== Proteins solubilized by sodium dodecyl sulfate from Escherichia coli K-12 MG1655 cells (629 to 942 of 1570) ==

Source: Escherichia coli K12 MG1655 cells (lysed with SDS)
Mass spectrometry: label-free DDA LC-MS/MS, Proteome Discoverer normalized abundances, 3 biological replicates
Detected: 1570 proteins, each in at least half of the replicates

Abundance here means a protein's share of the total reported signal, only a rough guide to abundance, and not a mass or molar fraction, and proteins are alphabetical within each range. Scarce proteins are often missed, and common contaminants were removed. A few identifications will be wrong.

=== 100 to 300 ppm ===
Symbol	Protein name
cspD	Cold shock-like protein CspD
cysB	HTH-type transcriptional regulator CysB
dapB	4-hydroxy-tetrahydrodipicolinate reductase
ddlB	D-alanine--D-alanine ligase B
degQ	Periplasmic pH-dependent serine endoprotease DegQ
dhaK	PEP-dependent dihydroxyacetone kinase, dihydroxyacetone-binding subunit DhaK
dmsB	Anaerobic dimethyl sulfoxide reductase chain B
ECP_4445	Small ribosomal subunit protein bS6
fadL	Long-chain fatty acid transport protein
fdhE	Protein FdhE
glgA	Glycogen synthase
glgC	Glucose-1-phosphate adenylyltransferase
glnB	Nitrogen regulatory protein P-II 1
glpX	Fructose-1,6-bisphosphatase 1 class 2
gor	Glutathione reductase
gpr	L-glyceraldehyde 3-phosphate reductase
gpsA	Glycerol-3-phosphate dehydrogenase [NAD(P)+]
gshB	Glutathione synthetase
hemE	Uroporphyrinogen decarboxylase
hrpA	ATP-dependent RNA helicase HrpA
hypB	Hydrogenase maturation factor HypB
kbp	Potassium binding protein Kbp
kdsB	3-deoxy-manno-octulosonate cytidylyltransferase
metL	Bifunctional aspartokinase/homoserine dehydrogenase 2
mlaA	Intermembrane phospholipid transport system lipoprotein MlaA
mlaD	Intermembrane phospholipid transport system binding protein MlaD
mnmA	tRNA-specific 2-thiouridylase MnmA
mppA	Periplasmic murein peptide-binding protein MppA
murC	UDP-N-acetylmuramate--L-alanine ligase
mutS	DNA mismatch repair protein MutS
nagA	N-acetylglucosamine-6-phosphate deacetylase
osmC	Peroxiredoxin OsmC
potA	Spermidine/putrescine import ATP-binding protein PotA
psd_1	Phosphatidylserine decarboxylase proenzyme
pth	Peptidyl-tRNA hydrolase
purU	Formyltetrahydrofolate deformylase
pyrC	Dihydroorotase
rfbD	dTDP-4-dehydrorhamnose reductase
ribA	GTP cyclohydrolase-2
rimP	Ribosome maturation factor RimP
rpe	Ribulose-phosphate 3-epimerase
speB	Agmatinase
sra	Stationary-phase-induced ribosome-associated protein
tcyP	L-cystine transporter TcyP
tdcC	Threonine/serine transporter TdcC
tgt	Queuine tRNA-ribosyltransferase
trmJ	tRNA (cytidine/uridine-2'-O-)-methyltransferase TrmJ
ttcA	tRNA-cytidine(32) 2-sulfurtransferase
udk	Uridine kinase
wecB	UDP-N-acetylglucosamine 2-epimerase
yahK	Aldehyde reductase YahK
ybhC	Putative acyl-CoA thioester hydrolase YbhC
ycgR	Flagellar brake protein YcgR
ygiM	Uncharacterized protein YgiM
yiaD	Probable lipoprotein YiaD
yigA	Uncharacterized protein YigA
yoaB	RutC family protein YoaB
yrdA	Putative transferase

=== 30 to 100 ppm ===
Gene name	Protein
acnA	Aconitate hydratase A
alaC	Glutamate-pyruvate aminotransferase AlaC
allR	HTH-type transcriptional repressor AllR
argG	Argininosuccinate synthase
aroA	3-phosphoshikimate 1-carboxyvinyltransferase
aroB	3-dehydroquinate synthase
aroH	Phospho-2-dehydro-3-deoxyheptonate aldolase, Trp-sensitive
azoR	FMN-dependent NADH:quinone oxidoreductase
bolA	DNA-binding transcriptional regulator BolA
ccp	Cytochrome c peroxidase Ccp
cheB	Protein-glutamate methylesterase/protein-glutamine glutaminase
cmk	Cytidylate kinase
cobB	NAD-dependent protein deacylase
copA	Copper-exporting P-type ATPase
corA	Magnesium transport protein CorA
corC	Magnesium and cobalt efflux protein CorC
creA	Protein CreA
cysE	Serine acetyltransferase
cysQ	3'(2'),5'-bisphosphate nucleotidase CysQ
dadA	D-amino acid dehydrogenase
dcd	dCTP deaminase
dcrB	Inner membrane lipoprotein DcrB
dedD	Cell division protein DedD
dkgA	Methylglyoxal reductase DkgA
dnaA	Chromosomal replication initiator protein DnaA
dnaB	Replicative DNA helicase DnaB
DNQ45_11675	peptidylprolyl isomerase
dsdA	D-serine dehydratase
dusA	tRNA-dihydrouridine(20/20a) synthase
dut	Deoxyuridine 5'-triphosphate nucleotidohydrolase
EIMP300_36970	Dihydroneopterin aldolase/epimerase domain-containing protein
EIMP300_65380	Formate transporter FocA
emrA	Multidrug export protein EmrA
era	GTPase Era
erpA	Iron-sulfur cluster insertion protein ErpA
evgA	DNA-binding transcriptional activator EvgA
exbB	Biopolymer transport protein ExbB
fabR	HTH-type transcriptional repressor FabR
fdnG	Formate dehydrogenase, nitrate-inducible, major subunit
fdoH_2	Formate dehydrogenase-O
feoB	Fe(2+) transporter FeoB
fiu	Catecholate siderophore receptor Fiu
flgI	Flagellar P-ring protein
flgK	Flagellar hook-associated protein 1
fliG	Flagellar motor switch protein FliG
fliI	Flagellum-specific ATP synthase
fliN	Flagellar motor switch protein FliN
fnr	Fumarate and nitrate reduction regulatory protein
folC	Dihydrofolate synthase/folylpolyglutamate synthase
fre	NAD(P)H-flavin reductase
frsA	Esterase FrsA
ftsA	Cell division protein FtsA
ftsE	Cell division ATP-binding protein FtsE
ftsN	Cell division protein FtsN
gadB	Glutamate decarboxylase beta
gadC	Glutamate/gamma-aminobutyrate antiporter
garD	Galactarate dehydratase (L-threo-forming)
ghrB	Glyoxylate/hydroxypyruvate reductase B
glcB	Malate synthase G
gldA	Glycerol dehydrogenase
gloA	Lactoylglutathione lyase
gloC	Hydroxyacylglutathione hydrolase GloC
gltD	Glutamate synthase [NADPH] small chain
gnsB	Protein GnsB
grxC	Glutaredoxin 3
grxD	Glutaredoxin 4
gsk	Guanosine-inosine kinase
gutQ	Arabinose 5-phosphate isomerase GutQ
hchA	Protein/nucleic acid deglycase 1
hemC	Porphobilinogen deaminase
hfq	RNA-binding protein Hfq
hinT	Purine nucleoside phosphoramidase
hisB	Histidine biosynthesis bifunctional protein HisB
hisJ	Histidine-binding periplasmic protein
hslO	33 kDa chaperonin
hxpB	Hexitol phosphatase B
hyb0_1	Hydrogenase-2 small chain
hybA	Hydrogenase-2 operon protein HybA
hypE	Carbamoyl dehydratase HypE
ibpA	Small heat shock protein IbpA
iscA	Iron-binding protein IscA
ispA	Farnesyl diphosphate synthase
katE	Catalase HPII
kdsD	Arabinose 5-phosphate isomerase KdsD
lepB	Signal peptidase I
lexA	LexA repressor
lolB	Outer-membrane lipoprotein LolB
lpoB	Penicillin-binding protein activator LpoB
lptA	Lipopolysaccharide export system protein LptA
lpxD_2	UDP-3-O-[3-hydroxymyristoyl] glucosamine N-acyltransferase
ltaE	Low specificity L-threonine aldolase
malT	HTH-type transcriptional regulator MalT
mdaB	NADPH:quinone oxidoreductase MdaB
mdoB	Phosphoglycerol transferase I
mdoH	Glucans biosynthesis glucosyltransferase H
mdtE	Multidrug resistance protein MdtE
mgsA	Methylglyoxal synthase
mgtA	Magnesium-transporting ATPase, P-type 1
minC	Septum site-determining protein MinC
minE	Cell division topological specificity factor
mlaF	Intermembrane phospholipid transport system ATP-binding protein MlaF
mnmE	tRNA modification GTPase MnmE
moaC	Cyclic pyranopterin monophosphate synthase
mog	Molybdopterin adenylyltransferase
motA	Motility protein A
motB	Motility protein B
mpl	UDP-N-acetylmuramate--L-alanyl-gamma-D-glutamyl-meso-2,6-diaminoheptandioate ligase
mprA	Transcriptional repressor MprA
mrr	Type IV methyl-directed restriction enzyme EcoKMrr
mscS	Small-conductance mechanosensitive channel
msrC	Free methionine-R-sulfoxide reductase
mug	G/U mismatch-specific DNA glycosylase
mukE	Chromosome partition protein MukE
mukF	Chromosome partition protein MukF
murD	UDP-N-acetylmuramoylalanine--D-glutamate ligase
nagC	DNA-binding transcriptional dual regulator NagC
nagD	Ribonucleotide monophosphatase NagD
nagZ	Beta-hexosaminidase
nanE	Putative N-acetylmannosamine-6-phosphate 2-epimerase
nanK	N-acetylmannosamine kinase
nemA	N-ethylmaleimide reductase
nrdR	Transcriptional repressor NrdR
nuoE	NADH-quinone oxidoreductase subunit E
oppB	Oligopeptide transport system permease protein OppB
osmY	Osmotically-inducible protein Y
oxyR	DNA-binding transcriptional dual regulator OxyR
parE	DNA topoisomerase 4 subunit B
pdxH	Pyridoxine/pyridoxamine 5'-phosphate oxidase
pdxK	Pyridoxine/pyridoxal/pyridoxamine kinase
pfkB	ATP-dependent 6-phosphofructokinase isozyme 2
pitA	Low-affinity inorganic phosphate transporter PitA
poxB	Pyruvate dehydrogenase [ubiquinone]
ppk	Polyphosphate kinase
ppx	Exopolyphosphatase
prfA	Peptide chain release factor RF1
prlF	Antitoxin PrlF
proC	Pyrroline-5-carboxylate reductase
proP	Proline/betaine transporter
pspE	Thiosulfate sulfurtransferase PspE
pstS	Phosphate-binding protein PstS
purH	Bifunctional purine biosynthesis protein PurH
purL	Phosphoribosylformylglycinamidine synthase
pyrB	Aspartate carbamoyltransferase catalytic subunit
pyrD	Dihydroorotate dehydrogenase (quinone)
pyrF	Orotidine 5'-phosphate decarboxylase
qorA	Quinone oxidoreductase 1
queA	S-adenosylmethionine:tRNA ribosyltransferase-isomerase
queF	NADPH-dependent 7-cyano-7-deazaguanine reductase
rapZ	RNase adapter protein RapZ
rcsF	Outer membrane lipoprotein RcsF
rdgB	dITP/XTP pyrophosphatase
rdgC	Recombination-associated protein RdgC
ribD	Riboflavin biosynthesis protein RibD
ribF	Bifunctional riboflavin kinase/FMN adenylyltransferase
rihC	Non-specific ribonucleoside hydrolase RihC
rimM	Ribosome maturation factor RimM
rimO	Ribosomal protein uS12 methylthiotransferase RimO
rlmJ	Ribosomal RNA large subunit methyltransferase J
rlmL	Ribosomal RNA large subunit methyltransferase K/L
rlmN	Dual-specificity RNA methyltransferase RlmN
rlpA	Endolytic peptidoglycan transglycosylase RlpA
rluD	Ribosomal large subunit pseudouridine synthase D
rna	Ribonuclease I
rnpA	Ribonuclease P protein component
roxA	Ribosomal protein uL16 3-hydroxylase
rsgA	Small ribosomal subunit biogenesis GTPase RsgA
rsmA	Ribosomal RNA small subunit methyltransferase A
rsmB	Ribosomal RNA small subunit methyltransferase B
rsmC	Ribosomal RNA small subunit methyltransferase C
rsmH	Ribosomal RNA small subunit methyltransferase H
rsxC	Ion-translocating oxidoreductase complex subunit C
secF	Protein translocase subunit SecF
selB	Selenocysteine-specific elongation factor
serB	Phosphoserine phosphatase
slmA	Nucleoid occlusion factor SlmA
slyA	Transcriptional regulator SlyA
sohB	Probable protease SohB
speE	Polyamine aminopropyltransferase
speG	Spermidine N(1)-acetyltransferase
sppA	Protease 4
tap	Methyl-accepting chemotaxis protein IV
tas	Protein tas
tehB	Tellurite methyltransferase
tktB	Transketolase 2
tldD	Metalloprotease TldD
tolQ	Tol-Pal system protein TolQ
trhP	tRNA hydroxylation protein P
trmA	tRNA/tmRNA (uracil-C(5))-methyltransferase
trmB	tRNA (guanine-N(7)-)-methyltransferase
trmD	tRNA (guanine-N(1)-)-methyltransferase
truB	tRNA pseudouridine synthase B
truD	tRNA pseudouridine synthase D
tsaB	tRNA threonylcarbamoyladenosine biosynthesis protein TsaB
tsaD	tRNA N6-adenosine threonylcarbamoyltransferase
tyrR	HTH-type transcriptional regulatory protein TyrR
ubiF	3-demethoxyubiquinol 3-hydroxylase
ubiG	Ubiquinone biosynthesis O-methyltransferase
ubiK	Ubiquinone biosynthesis accessory factor UbiK
ung	Uracil-DNA glycosylase
usg	USG-1 protein
uspD	Universal stress protein D
uspF	Universal stress protein F
uvrA	UvrABC system protein A
uvrY	Response regulator UvrY
uxuB	D-mannonate oxidoreductase
wbbJ	Putative lipopolysaccharide biosynthesis O-acetyl transferase WbbJ
wbbK	Putative glycosyltransferase WbbK
wzzE	ECA polysaccharide chain length modulation protein
yaaA	DNA-binding and peroxide stress resistance protein YaaA
yadG	Uncharacterized ABC transporter ATP-binding protein YadG
yaiE	Conserved protein, UPF0345 family
yajO	1-deoxyxylulose-5-phosphate synthase YajO
ybaB	Nucleoid-associated protein YbaB
ybgI	GTP cyclohydrolase 1 type 2 homolog
ycaO	Ribosomal protein S12 methylthiotransferase accessory factor YcaO
ycdX	Probable phosphatase YcdX
yceH	UPF0502 protein YceH
ycfC_2	High frequency lysogenization protein HflD
yciO	Uncharacterized protein YciO
yciT	Uncharacterized HTH-type transcriptional regulator YciT
ydbK	Probable pyruvate-flavodoxin oxidoreductase
ydhF	Oxidoreductase YdhF
ydhQ	Protein YdhQ
ydhV	Uncharacterized oxidoreductase YdhV
yeaG	Serine/threonine kinase YeaG
yecD	Isochorismatase family protein YecD
yedD	Uncharacterized lipoprotein YedD
yeeZ	Protein YeeZ
yejK	Nucleoid-associated protein YejK
yfhM	Alpha-2-macroglobulin
yggN	Uncharacterized protein YggN
yggS	Pyridoxal phosphate homeostasis protein
yggX	Probable Fe(2+)-trafficking protein
yghU	Disulfide-bond oxidoreductase YghU
ygiC	Putative acid--amine ligase YgiC
ygiF	Inorganic triphosphatase
ygiN	Probable quinol monooxygenase YgiN
ygiW	Protein YgiW
yhbS	Uncharacterized N-acetyltransferase YhbS
yhbY	RNA-binding protein YhbY
yheS	Probable ATP-binding protein YheS
yhfA	Protein YhfA
yhiI	Uncharacterized protein YhiI
yhjJ	Protein YhjJ
yiaF	Uncharacterized protein YiaF
yibL	Uncharacterized protein YibL
yihI	Der GTPase-activating protein YihI
yihX	Alpha-D-glucose 1-phosphate phosphatase YihX
yiiM	Protein YiiM
yjdM	Protein YjdM
yjiA	Zinc chaperone YjiA
ynjE	Thiosulfate sulfurtransferase YnjE
yqfB	N(4)-acetylcytidine amidohydrolase
yqjI	Transcriptional regulator YqjI
zapG	Z-ring associated protein G
zipA	Cell division protein ZipA